Title: SAUSA300_0788 (Nitroreductase family protein) in Staphylococcus aureus [A0A0H2XFZ3]

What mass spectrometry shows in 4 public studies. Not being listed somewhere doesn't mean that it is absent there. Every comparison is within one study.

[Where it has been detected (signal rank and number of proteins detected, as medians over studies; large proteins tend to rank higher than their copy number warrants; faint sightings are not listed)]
cultured cells — no. 1000 of 1900 (3 studies, 880 to 1200)

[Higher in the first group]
500 µM 2,2-dipyridyl (6 h) vs untreated, in Staphylococcus aureus USA300 LAC wild-type cells grown in TSB: 9.3x (n=3)
growth on bovine serum vs growth on BHI, in Staphylococcus aureus JE2 (MRSA) cultures grown on agar: 2.7x (n=5)
growth in milk vs growth on BHI, in Staphylococcus aureus JE2 (MRSA) cultures grown on agar: 3.9x (n=5)